**40S ribosomal protein S20, putative, expressed (LOC_Os03g14530) in Oryza sativa**

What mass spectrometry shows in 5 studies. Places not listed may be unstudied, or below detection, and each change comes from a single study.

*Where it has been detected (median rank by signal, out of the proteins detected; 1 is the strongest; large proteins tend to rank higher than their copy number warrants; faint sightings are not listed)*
shoot (Oryza sativa with Rhizoctonia solani) [rank 350 of 4300 (1 study)]
shoot [rank 360 of 4300 (1 study)]
leaf [rank 760 of 4500 (4 studies, 180 to 4300)]
leaf (Oryza sativa with Magnaporthe oryzae) [rank 1200 of 2300 (1 study)]

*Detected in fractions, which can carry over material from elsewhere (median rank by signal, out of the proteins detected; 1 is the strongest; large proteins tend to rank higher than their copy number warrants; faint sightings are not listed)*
shoot, extracellular vesicles [rank 290 of 3900 (1 study)]
shoot, extracellular vesicles (Oryza sativa with Rhizoctonia solani) [rank 430 of 3300 (1 study)]